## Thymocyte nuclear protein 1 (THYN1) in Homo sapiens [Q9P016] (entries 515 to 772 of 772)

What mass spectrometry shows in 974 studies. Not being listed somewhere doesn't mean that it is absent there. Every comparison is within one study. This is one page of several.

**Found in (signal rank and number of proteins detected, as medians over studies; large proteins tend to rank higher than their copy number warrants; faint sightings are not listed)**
- sensorimotor cortex; #2200 of 3200 (1 study)
- IMR-90 cells; #3400 of 7500 (1 study)
- 143B cells; #2700 of 4500 (1 study)
- BT40 cells; #2700 of 4600 (1 study)
- HUVEC-CS cells; #3100 of 5900 (1 study)
- QH cells; #2400 of 3500 (1 study)
- ML-2 cells; #3000 of 5800 (1 study)
- A549 cells; #3400 of 7100 (16 studies, middle half 2600 to 3800)
- tumor pericytes; #3000 of 5600 (1 study)
- transplanted colon organoids; #2700 of 4700 (1 study)
- skin organoid epidermis; #3400 of 7100 (1 study)
- oral squamous cell carcinoma; #2700 of 4600 (1 study)
- SaOS-2 cells; #2900 of 5400 (2 studies, 2200 to 3700)
- iPSC-derived macrophages; #2900 of 5300 (3 studies, 2000 to 3500)
- monocyte-derived macrophages; #3000 of 5800 (3 studies, 2800 to 3900)
- granulosa cells; #2900 of 5200 (2 studies, 2700 to 3200)
- trophoblast stem cells; #3000 of 5200 (2 studies, 2900 to 3000)
- KYSE-270 cells; #3700 of 8300 (1 study)
- HEK293 Flp-In cells; #3800 of 8400 (1 study)
- pancreatic cancer cells; #3500 of 7000 (2 studies, 2100 to 4800)
- KGN cells; #2800 of 4600 (2 studies, 2500 to 3000)
- limbal epithelial stem cells; #2600 of 4100 (1 study)
- iPSC-derived astrocytes; #3400 of 6800 (4 studies, 1800 to 3600)
- A-498 cells; #3600 of 7400 (1 study)
- AC16 cells; #3400 of 6500 (2 studies, 2900 to 3800)
- H4 cells; #3000 of 5100 (1 study)
- liver sinusoidal endothelial cells; #3500 of 6800 (1 study)
- cerebral cortex; #3100 of 5600 (3 studies, 2800 to 3200)
- OVCAR-8 cells; #3400 of 6300 (2 studies, 2900 to 3800)
- A549-ACE2 cells (Homo sapiens with Severe acute respiratory syndrome coronavirus 2); #3200 of 5700 (2 studies, 2900 to 3500)
- UM-UC-3 cells; #3100 of 5200 (1 study)
- A549-ACE2 cells; #3200 of 5700 (2 studies, 2700 to 3700)
- LGG275 astrocytoma cells; #3100 of 5300 (1 study)
- 1321N1 cells; #4400 of 11000 (1 study)
- SUM159PT cells; #3200 of 5600 (5 studies, 1700 to 3400)
- colon cancer cells; #3400 of 6100 (1 study)
- MelJuSo cells; #3100 of 5000 (2 studies, 1900 to 4200)
- Huh7 xenograft tumor (Homo sapiens with Mus musculus); #2900 of 4400 (1 study)
- keratinocytes; #2800 of 4300 (3 studies, 1800 to 3300)
- head and neck squamous cell carcinoma tumor; #4100 of 9200 (1 study)
- A549-hACE2 cells (Homo sapiens with Severe acute respiratory syndrome coronavirus 2); #3500 of 6700 (1 study)
- lung microvascular endothelial cells; #2900 of 4600 (1 study)
- U251 cells; #3500 of 6600 (2 studies, 3300 to 3800)
- SKOV3-IP1 cells; #3500 of 6300 (1 study)
- A549-hACE2 cells; #3600 of 6700 (1 study)
- iPSC-derived retinal pigment epithelium; #3800 of 7600 (1 study)
- right atrial appendage; #2700 of 3900 (1 study)
- 2-cell embryo; #3400 of 6100 (1 study)
- A549 cells (Homo sapiens with Influenza B virus); #3200 of 5300 (1 study)
- OECM-1 cells; #3600 of 6700 (1 study)
- interventricular septum; #3300 of 5400 (1 study)
- MFM223 and MDA-MB-231 cells; #3700 of 6900 (1 study)
- adrenal gland; #3700 of 6900 (2 studies, 3300 to 4100)
- induced hepatocytes; #3400 of 5900 (1 study)
- heart; #3000 of 4400 (1 study)
- MUTZ-3 cells; #2900 of 4200 (1 study)
- SCC13 cells; #3000 of 4400 (1 study)
- RCC4 cells; #3600 of 6300 (1 study)
- pancreatic stroma; #3300 of 5300 (1 study)
- SNU-C5 cells (Homo sapiens with Escherichia coli); #4400 of 9100 (1 study)
- colon goblet cells; #3800 of 6800 (1 study)
- SNU-C5 cells; #4100 of 8000 (1 study)
- HFF-1 cells (Homo sapiens with Human betaherpesvirus 5); #3300 of 5100 (1 study)
- intestinal organoid monolayers (Homo sapiens with microbial community); #3700 of 6300 (1 study)
- IGROV1 cells; #3400 of 5200 (1 study)
- QBI-293 cells; #3900 of 7000 (1 study)
- EGI-1 cells; #3700 of 5800 (1 study)
- blastocyst; #3700 of 5800 (1 study)
- MEL202 R625G-DEG cells; #4500 of 7900 (1 study)
- OE33 cells; #3700 of 5500 (1 study)
- hippocampal graft (Homo sapiens with Mus musculus); #4500 of 7600 (1 study)
- Hs 578T cells; #4000 of 5800 (1 study)
- OV81.2 cells; #4600 of 7200 (1 study)
- cultured breast cell line; #4600 of 6900 (1 study)
- K029A cells; #4500 of 6600 (1 study)
- OV231 cells; #4800 of 7200 (1 study)
- T-REx-293 cells; #5400 of 8900 (1 study)
- valve interstitial cells; #5100 of 7600 (1 study)
- Flp-In T-REx 293 cells; #5500 of 8300 (1 study)

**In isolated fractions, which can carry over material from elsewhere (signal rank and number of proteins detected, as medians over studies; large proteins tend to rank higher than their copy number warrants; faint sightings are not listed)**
- HL-60 cells, nucleus; #190 of 1900 (1 study)
- HEK293 cells, nucleus; #200 of 1200 (1 study)
- Jurkat cells, extracellular vesicles; #520 of 3600 (1 study)
- HAP1 cells, nucleus; #490 of 2400 (1 study)
- SW480 cells, culture medium; #720 of 5100 (1 study)
- KBM-7 cells, chromatin; #660 of 3200 (1 study)
- fibroblasts, nucleus; #1000 of 6600 (1 study)
- apoptotic bodies, extracellular vesicles; #590 of 2200 (1 study)
- pancreatic cancer cell lines, nucleus; #680 of 2800 (1 study)
- fibroblasts, nucleus (Homo sapiens with Murine respirovirus); #1100 of 6600 (1 study)
- LS1034 cells, culture medium; #1100 of 5700 (1 study)
- KM12L4a cells, culture medium; #730 of 2700 (1 study)
- kidney organoids, cellular fraction; #900 of 4100 (1 study)
- HEK293 cells, Sarkosyl-soluble fraction; #850 of 3300 (1 study)
- BLaER1 cells, chromatin; #1100 of 4800 (1 study)
- engineered vascular tissue, soluble extract; #1500 of 8100 (1 study)
- pancreatic cancer cell lines, cell surface; #1000 of 3600 (1 study)
- IMR-90 cells, soluble fraction; #1500 of 7100 (1 study)
- K562 cells, NP-40-soluble fraction; #1400 of 5400 (1 study)
- glioblastoma cells, mitochondria-associated membranes; #1800 of 7500 (1 study)
- engineered vascular tissue, ECM-enriched extract (guanidine); #1900 of 7800 (1 study)

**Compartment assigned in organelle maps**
- nucleus; NCI-H1568 cells, NCI-H1975 cells, NCI-H2009 cells, NCI-H727 cells, Flp-In 293 cells, HEK293 cells, THP-1 cells, iNeurons, CFBE41o- cells

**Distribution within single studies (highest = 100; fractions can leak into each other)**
- haematopoietic and lymphoid cancer cell lines 100, large intestine cancer cell lines 62, lung cancer cell lines 55, thyroid cancer cells 54, down to upper aerodigestive tract cancer cell lines 19
- HCC1937 cells 100, HCC1569 cells 80, HCC70 cells 78, HCC1187 cells 77, down to HCC1954 cells 42
- T47D cells 100, CAL-51 cells 65, SUM149PT cells 65, BT-20 cells 54, down to HCC38 cells 27
- HCC1937 cells 100, MDA-MB-231 cells 74, MDA-MB-468 cells 62, MDA-MB-453 cells 55, down to BT-549 cells 40
- Kupffer cells 100, liver sinusoidal endothelial cells 55, hepatic stellate cells 16, hepatocytes 11
- induced pluripotent stem cells 100, embryoid bodies 97, foreskin fibroblasts 55
- embryoid bodies 100, embryonic stem cells 98, foreskin fibroblasts 44
- embryonic stem cells 100, embryoid bodies 93, foreskin fibroblasts 49
- ME-1 cells 100, HEL92.1.7 cells 67, KG-1a cells 57, MM1 cells 49, down to OCI-AML2 cells 13
- A375 cells 100, RPMI-7951 cells 75, SK-MEL-3 cells 57, G-361 cells 41, down to SH-4 cells 29
- BE-13 cells 100, MOLT-14 cells 99, Jurkat cells 96, A3 cells 91, down to REH cells 36
- COR-L24 cells 100, TT cells 72, SU.86.86 cells 69, KYSE-270 cells 42
- embryonic stem cells 100, 2102Ep cells 41, foreskin fibroblasts 33
- induced pluripotent stem cells 100, iPSC-derived endothelial cells 44, HUVEC 40
- Jurkat cells 100, HEK293T cells 20, SK-N-AS cells 15, CAL-33 cells 9
- stromal vascular fraction 100, white adipose tissue 53, adipocytes 41
- HepG2 cells 100, SNU-182 cells 97, HuH-1 cells 92, SNU-387 cells 73, down to Hep3B cells 33
- Jurkat cells 100, K562 cells 78, NCI-H2030 cells 38, SK-MEL-147 cells 38, down to MCF7 cells 20
- HPAC cells 100, AsPC-1 cells 90, MIA PaCa-2 cells 65, Panc 10.05 cells 53, down to PANC-1 cells 26
- Jurkat cells 100, LNCaP cells 72, HEK293 cells 50, K562 cells 48, down to MCF7 cells 6
- HepG2 cells 100, SNU-182 cells 96, HuH-1 cells 92, SNU-387 cells 72, down to Hep3B cells 33
- fractions of neural stem cells: nucleus 100, whole 38, cytosol 24
- MOLM-16 cells 100, K562 cells 64, NOMO-1 cells 48
- fractions of HEK293T cells: microsomes 100, whole 78, SEC61b-positive ER membrane vesicles 57

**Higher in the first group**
- gemcitabine (20 nM, 24 h) vs untreated — human A375 melanoma cells — 1.5× (n=3)
- vemurafenib (24 h) vs untreated — human A375 melanoma cells — 1.6× (n=3)
- SARS-CoV-2 infection vs mock — primary human brain astrocytes cultured from healthy cortical tissue — 1.4× (n=3)
- HIV-1 and SARS-CoV-2 co-infection vs mock — primary human brain astrocytes cultured from healthy cortical tissue — 1.7× (n=3)
- day 43 vs day 0 of differentiation — human cerebral organoids derived from stem cells — 1.4× (n=4)
- CHIP knockout vs wild type, both with DMSO — human cultured cell line — 1.7× (n=3)
- CHIP knockout vs wild type, both treated with 17-AAG — human cultured cell line — 1.6× (n=3)
- 60 days of differentiation vs undifferentiated stem cells — human neocortex-derived neuroepithelial stem cell cultures — 2.3× (n=3)
- 90 days of differentiation vs undifferentiated stem cells — human neocortex-derived neuroepithelial stem cell cultures — 2.1× (n=3)
- 120 days of differentiation vs undifferentiated stem cells — human neocortex-derived neuroepithelial stem cell cultures — 3× (n=2)
- rosiglitazone vs solvent control — adipocytes differentiated in culture from stromal vascular fraction cells of human subcutaneous adipose tissue — 1.8× (n=7)
- Barrett's esophagus vs normal esophagus — esophageal biopsies from humans — 2.2× (n=5)
- MRPS27 knockout vs wild type — human HEK293 cells — 2.1× (n=4)
- MRPS31 knockout vs wild type — human HEK293 cells — 2.2× (n=4)
- day 11 vs day 7 of culture — human hematopoietic stem cells cultured ex vivo — 2.3× (n=4)
- HNF4A DNA-binding domain deletion vs wild type, at day 9 — hepatic progenitor cells (day 9 of differentiation) derived from human embryonic stem cells — 2.4× (n=4)
- day 10 vs day 0 of neuronal differentiation — H9 human embryonic stem cells differentiating into induced neurons by NGN2 induction — 1.4× (n=2)
- day 12 vs day 0 of neuronal differentiation — H9 human embryonic stem cells differentiating into induced neurons by NGN2 induction — 1.4× (n=2)
- iPSC 201B7 vs parental dermal fibroblasts — human induced pluripotent stem cells 201B7 vs human dermal fibroblasts HDF1388 in culture — 2.3× (n=3)
- JC polyomavirus infection (day 21) vs mock infection — small extracellular vesicles from the supernatant of human iPSC-derived astrocytes — 8.9× (n=4)
- chronic BRAF-inhibitor resistant vs parental, both DMSO-treated — human K029A melanoma cells — 2.8× (n=3)
- differentiation day 1 (24 h) vs proliferating myoblasts (day -1) — immortalized human KM155C25 skeletal muscle satellite cells — 1.4× (n=3)
- differentiation day 2 (48 h) vs proliferating myoblasts (day -1) — immortalized human KM155C25 skeletal muscle satellite cells — 1.5× (n=3)
- differentiation day 3 (72 h) vs proliferating myoblasts (day -1) — immortalized human KM155C25 skeletal muscle satellite cells — 1.5× (n=3)
- differentiation day 4 (96 h) vs proliferating myoblasts (day -1) — immortalized human KM155C25 skeletal muscle satellite cells — 1.5× (n=3)
- MDA-MB-231 triple-negative breast cancer cells vs non-tumorigenic MCF-10A cells — human MDA-MB-231 breast cancer cells vs human MCF-10A breast epithelial cells — 2.1× (n=9)
- doxycycline-induced EWSR1-FLI1 knockdown vs untreated — human MHH-ES-1 Ewing sarcoma cells with doxycycline-inducible EWSR1-FLI1 shRNA — 1.5× (n=3)
- TA shRNA knockdown vs wild type (10 days) — human MKL-1 Merkel cell carcinoma cells — 1.6× (n=3)
- 100 nM crenolanib vs DMSO control — extracellular vesicles secreted by human MOLM-14 acute myeloid leukemia cells — 1.3× (n=3)
- Zika virus Pf13 (48 h) vs mock-infected — human primary myoblasts from quadriceps muscle — quantified only in Pf13 48 h (n=3)
- differentiation medium vs proliferation medium — immortalized human skeletal muscle cells (7304.1 line) in differentiation medium vs immortalized human skeletal muscle cells (7304.1 line) in proliferation medium — 1.6× (n=3)
- doxycycline-induced EWSR1-FLI1 knockdown vs untreated — human POE Ewing sarcoma cells with doxycycline-inducible EWSR1-FLI1 shRNA — 1.6× (n=3)
- day 8 vs day 0 of neuronal induction, 2D culture — human ReNcell neural stem cells differentiated into neurons — 1.4× (n=2)
- rosiglitazone vs DMSO (4 days) — in vitro differentiated human SGBS adipocytes — 2.1× (n=4)
- 10 µM TBBPA vs DMSO (4 days) — in vitro differentiated human SGBS adipocytes — 1.8× (n=4)
- 10 µM TBBPS vs DMSO (4 days) — in vitro differentiated human SGBS adipocytes — 1.6× (n=4)
- 10 µM TCBPA vs DMSO (4 days) — in vitro differentiated human SGBS adipocytes — 1.7× (n=4); this study has 5 more such comparisons
- differentiated vs undifferentiated, wild type — human SH-SY5Y neuroblastoma cells — 1.6× (n=3)
- periprosthetic joint infection vs non-infectious arthroplasty failure — sonicate fluid from arthroplasty components removed at revision surgery from people — 3.7× (n=24)
- early-onset Alzheimer's disease vs age-matched cognitively unimpaired younger controls — post-mortem middle temporal lobe grey matter from human donors — 1.6× (n=11)
- DON vs untreated — human U937 promonocytic cells — 1.3× (n=3)
- 1 nM R1881 for 14 h vs DMSO — human VCaP prostate cancer cells after 2 days in hormone-deprived medium — 2× (n=3)
- 1 nM R1881 for 28 h vs DMSO — human VCaP prostate cancer cells after 2 days in hormone-deprived medium — 2.2× (n=3)

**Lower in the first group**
- EBV infection (2 days) vs uninfected — primary B cells isolated from human peripheral blood and cultured — 2× (n=3)
- EBV infection (4 days) vs uninfected — primary B cells isolated from human peripheral blood and cultured — 2.6× (n=3)
- EBV infection (7 days) vs uninfected — primary B cells isolated from human peripheral blood and cultured — 2.3× (n=3)
- EBV infection (14 days) vs uninfected — primary B cells isolated from human peripheral blood and cultured — 2.1× (n=3)
- EBV infection (28 days) vs uninfected — primary B cells isolated from human peripheral blood and cultured — 2.1× (n=3)
- BT-549 triple-negative breast cancer cells vs non-tumorigenic MCF-10A cells — human BT-549 breast cancer cells vs human MCF-10A breast epithelial cells — 4× (n=9)
- 96 h after BCR stimulation vs before stimulation — primary chronic lymphocytic leukemia B cells from peripheral blood of patients, cultured ex vivo — 1.8× (n=6)
- differentiated cells vs stem cells — differentiated epithelial cells of human colon organoids grown in vitro vs stem cells of human colon organoids grown in vitro — 1.7× (n=3)
- toxic epidermal necrolysis vs healthy skin — pan-cytokeratin-positive keratinocytes laser-microdissected from FFPE skin biopsies of people — 1.8× (n=5)
- day 12 of hepatogenic differentiation vs day 0 undifferentiated — human induced pluripotent stem cells undergoing hepatogenic differentiation — 3× (n=4)
- HK83 Δtle5 Δglh vs wild-type HK83, both with A. actinomycetemcomitans JP2 — immortalized human gingival keratinocyte HGEK-16 cells — 2.1× (n=6)
- ionizing radiation-induced senescence vs proliferating cells — human hTERT RPE-1 retinal pigment epithelial cells — 1.8× (n=4)
- day 40 neurons vs undifferentiated iPSCs — human iPSC-derived NGN2-induced glial-free excitatory neurons (igNeurons) differentiated from iPSCs — 2.2× (n=3)
- day 14 of neuronal induction vs undifferentiated iPSCs — human iPSC-derived cells carrying doxycycline-inducible NGN2, cultured feeder-free — 1.5× (n=3)
- lesional psoriasis skin vs healthy control skin — laser-microdissected inner epidermis (excluding stratum corneum) of human skin biopsies — 1.6× (n=8)
- day 60 vs day 5 of maturation, cTnC D65A mutant — human iPSC-derived cardiomyocytes — 3.1× (n=3)
- iPSC-derived endothelial cells (day 21) vs undifferentiated iPSCs — human iPSC-derived endothelial cells vs human induced pluripotent stem cells — 2.2× (n=3)
- day 17 of differentiation vs day 0 — human induced pluripotent stem cells differentiated into keratinocytes in culture — 1.8× (n=5)
- day 5 vs day 0 of doxycycline-induced NGN3 differentiation — human NGN3-inducible iPSC-derived neurons (NGN3m line) differentiated in culture — 1.9× (n=3)
- day 5 vs day 3 of doxycycline-induced NGN3 differentiation — human NGN3-inducible iPSC-derived neurons (NGN3m line) differentiated in culture — 2.4× (n=3)
- day 13 of differentiation vs day 0 iPSCs — human Ff-I01 iPSCs differentiated into hepatocyte-like cells in 2D culture — 1.9× (n=3)
- day 17 of differentiation vs day 0 iPSCs — human Ff-I01 iPSCs differentiated into hepatocyte-like cells in 2D culture — 5.4× (n=2)
- day 21 of differentiation vs day 0 iPSCs — human Ff-I01 iPSCs differentiated into hepatocyte-like cells in 2D culture — 5.5× (n=3)
- ATP6V1E1 knockdown vs non-targeting control — lysosomes isolated by Lyso-IP from human K562 CRISPRi cells (total lysosomal extract) — 1.9× (n=3)
- FGF2 (24 h) vs control — human MCF-7 breast cancer cells — 1.6× (n=3)
- FGF4 (24 h) vs control — human MCF-7 breast cancer cells — 1.7× (n=3)
- PLXNB2 siRNA knockdown vs control siRNA, both as clusters — human MDA-MB-231 breast cancer cells — 1.5× (n=3)
- palbociclib (7 days) vs DMSO, in serum-containing medium — human MDA-MB-231 breast cancer cells — 1.7× (n=2)
- palbociclib (7 days) vs DMSO, serum-free medium for the last 24 h — human MDA-MB-231 breast cancer cells — 1.5× (n=3)
- palbociclib (7 days) vs DMSO — serum-free culture medium of human MDA-MB-231 breast cancer cells — 1.3× (n=3)
- PMA vs untreated — human MO3.13 oligodendroglial cell line — 2.1× (n=3)
- day 59 duct-like organoids vs day 13 pancreatic progenitors — pancreatic cells differentiated in vitro from human embryonic stem cell line HUES8 — 1.7× (n=3)
- signet ring carcinoma cells vs non-cancerous epithelial cells — laser-microdissected cells from formalin-fixed prostate tissue of a patient with signet ring cell carcinoma — 1.6× (n=3)
- palbociclib alone (enlarged) vs palbociclib plus Torin1 for 6 days — human RPE1 cells arrested in G1 with palbociclib — 2.2× (n=3)
- enlarged cells vs contact-inhibited cells, both in palbociclib for 6 days — human RPE1 cells arrested in G1 with palbociclib — 1.6× (n=3)
- MZ1-resistant vs parental — human SUM159 breast cancer cells — 1.9× (n=4)
- hypoxia vs normoxia, both at pH 7.4 — human SW1222 colorectal cancer cells — 1.6× (n=3)
- Semliki Forest virus infection vs mock — human THP-1 cells — 1.8× (n=4)
- TBXT-inhibiting DARPin D4 vs control DARPin E3_5, both with non-targeting sgRNA — human UM-Chor1 chordoma cells expressing Cas9 — 1.5× (n=3)
- TBXT-inhibiting DARPin D4 vs control DARPin E3_5, both with IGFBP3 knockout — human UM-Chor1 chordoma cells expressing Cas9 — 1.5× (n=3)
- reconditioning with whole blood vs decellularized — tissue-engineered human veins — 1.4× (n=15)

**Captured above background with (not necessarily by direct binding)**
- ARNTL pull-down vs IgG, enzalutamide-resistant 42D cells — RIME pull-downs from human 42D enzalutamide-resistant prostate cancer cells — quantified only in ARNTL 42D (n=4)
- PHB2-BirA*-Flag pull-down vs BirA*-Flag alone — streptavidin pull-downs from human cultured cells expressing BirA*-Flag fusions — 3.3× (n=3)
- BirA*-ARGLU1 pull-down vs BirA* alone, both vehicle-treated — BioID streptavidin pull-downs of BirA*-ARGLU1 from human Flp-In T-REx 293 cells vs streptavidin pull-downs of BirA* control from human Flp-In T-REx 293 cells — quantified only in ARGLU1 vehicle (n=2)
- IQGAP3 promoter region 1 DNA pull-down vs control pull-down — biotinylated DNA pull-downs from nuclear extracts of human glioblastoma stem cells — 5.9× (n=2)
- IQGAP3 promoter region 2 DNA pull-down vs control pull-down — biotinylated DNA pull-downs from nuclear extracts of human glioblastoma stem cells — 9.6× (n=2)
- EdU-biotin nascent DNA pull-down vs no biotin-azide control — nascent DNA iPOND pull-downs from human HCT116 cells — quantified only in untreated (n=3)
- AMP-Rlig1 pull-down vs bead control, unstressed cells — pull-downs with recombinant AMP-Rlig1 from lysates of human HEK293 Rlig1-knockout cells vs pull-downs with beads alone from lysates of human HEK293 Rlig1-knockout cells — 19× (n=3)
- K57A-Rlig1 pull-down vs bead control, unstressed cells — pull-downs with recombinant K57A-Rlig1 from lysates of human HEK293 Rlig1-knockout cells vs pull-downs with beads alone from lysates of human HEK293 Rlig1-knockout cells — 7.5× (n=3)
- AMP-Rlig1 pull-down vs bead control, menadione-treated cells — pull-downs with recombinant AMP-Rlig1 from lysates of human HEK293 Rlig1-knockout cells vs pull-downs with beads alone from lysates of human HEK293 Rlig1-knockout cells — 14× (n=3)
- K57A-Rlig1 pull-down vs bead control, menadione-treated cells — pull-downs with recombinant K57A-Rlig1 from lysates of human HEK293 Rlig1-knockout cells vs pull-downs with beads alone from lysates of human HEK293 Rlig1-knockout cells — 3.3× (n=3)
- GlcNAz labeling vs no GlcNAz — GlcNAz click-chemistry pull-downs from human HEK293T cells — 5.5× (n=3)
- IFT88 pull-down vs RAF1 control pull-down, in TTC30A/B double knockout cells — Strep/FLAG-tag pull-downs from human HEK293T cells — quantified only in double-KO IFT88 (n=4)
- nucleosome pull-down vs empty beads — streptavidin-bead pull-downs from human HEK293T cell lysate — 120× (n=3)
- chromatosome (unmodified H1.2) pull-down vs empty beads — streptavidin-bead pull-downs from human HEK293T cell lysate — 130× (n=3)
- Flag-p62 pull-down vs empty vector pull-down — anti-Flag pull-downs from human HEK293T cells — quantified only in Flag-p62 (n=3)
- single-stranded DNA oligomer 033 pull-down vs beads only — lysates of interferon-treated, differentiated HBV-replicating HepG2H1.3 cells, pulled down with streptavidin beads — quantified only in ssDNA 033 (n=4)
- double-stranded DNA oligomer 033 pull-down vs beads only — lysates of interferon-treated, differentiated HBV-replicating HepG2H1.3 cells, pulled down with streptavidin beads — quantified only in dsDNA 033 (n=4)
- TLR7 probe vs IgG control — streptavidin pull-downs of cell-surface proximity-labelled human MEL562 melanoma cells — 7.4× (n=3)
- poly(I:C) vs poly(C) — nucleic acid affinity pull-downs from lysates of human THP-1 cells — quantified only in poly(I:C) (n=4)
- double-stranded ISD vs single-stranded ISD DNA — nucleic acid affinity pull-downs from lysates of human THP-1 cells — 5.6× (n=3)

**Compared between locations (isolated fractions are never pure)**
- primary adipocytes vs stromal vascular fraction — Homo sapiens — 2.5× lower (n=7)
- heparin cation exchange peak vs protein extract — guanidine-HCl extracts of thoracic aortic aneurysm tissue from patients — 12× higher (n=4)
- nucleus vs cytosol, resting cells — Homo sapiens CD4+ T cells — 3.2× higher (n=3)
- CD8+ T cells vs B cells — Homo sapiens — 2.4× higher (n=4)
- isolated cerebral vessels vs bulk cortical tissue — cortical brain tissue of healthy adult humans — 3× lower (n=4)
- embryonic stem cells vs foreskin fibroblasts — Homo sapiens — 3× higher (n=3)
- fibroblasts vs iPSCs — Homo sapiens — 1.8× lower (n=3)
- foreskin fibroblasts vs H9 embryonic stem cells — Homo sapiens — 2.2× lower (n=3)
- foreskin fibroblasts vs HS980 embryonic stem cells — Homo sapiens — 2× lower (n=3)
- HepG2 cells vs PH5CH hepatocytes — Homo sapiens — 2.3× higher (n=3)
- HUVECs vs iPSCs — Homo sapiens — 2.5× lower (n=3)
- hiPS cells vs HEK293 cells, both carrying inducible KRAB-dCas9 — Homo sapiens — 2.7× higher (n=3)
- neurites vs somata, wild-type ZNF804A — Homo sapiens iPSC-derived cortical neurons — 2× lower (n=5)
- CD44-negative GLAST-negative oligodendrocyte-like cells vs CD44-positive GLAST-positive astrocyte-like cells — sorted cells of the IDH1-mutant astrocytoma-derived line LGG275 after growth factor withdrawal — 1.6× higher (n=3)
- monocytes vs CD8+ T cells — Homo sapiens — 5.5× lower (n=4)
- nucleus vs whole cell input — human neural stem cells — 2.5× higher (n=4)
- nucleus vs cytosol — human neural stem cells — 4× higher (n=4)
- PC3 vs 22RV1 cells, both vehicle controls in full medium — Homo sapiens — 1.7× lower (n=2)
- RKO cells vs iPSCs — Homo sapiens — 1.4× lower (n=3)
- small membrane-bound remnants vs cell lysate — human SW620 colorectal cancer cells — 2.7× lower (n=3)
- whole adipose tissue vs stromal vascular fraction — Homo sapiens — 1.8× lower (n=7)

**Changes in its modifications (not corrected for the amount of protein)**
- K142 acetylation (Q9P016): MS-275 (3 µM, 24 h) vs untreated — human HAP1 cells — 2× higher (n=3)
- K16 acetylation (Q9P016): MS-275 (3 µM, 24 h) vs untreated — human HAP1 cells — 1.8× higher (n=3)
- K16 acetylation (Q9P016): catalytically inactive HDAC2 transgene vs wild type — human HAP1 cells — 1.7× higher (n=3)
- K16 acetylation (Q9P016): HDAC2 knockout with catalytically inactive HDAC2 vs wild type — human HAP1 cells — 2.3× higher (n=3)
- K42 acetylation (Q9P016): KANSL2 knockout vs wild type — human JJN3 multiple myeloma cells — 1.4× lower (n=4)
- S14 phosphorylation (Q9P016): MRTX1257 (24 h) vs DMSO — human NCI-H358 lung cancer cells — 1.4× higher (n=4)
- S14 phosphorylation (Q9P016): LB-100 (4 µM, 12 h) vs untreated — human SW-480 colorectal adenocarcinoma cells — 1.8× higher (n=4)
- S28 phosphorylation (Q9P016): vvDD-IL2 vaccinia virus infection vs mock — human PANC-1 pancreatic carcinoma cells — 2.4× higher (n=4)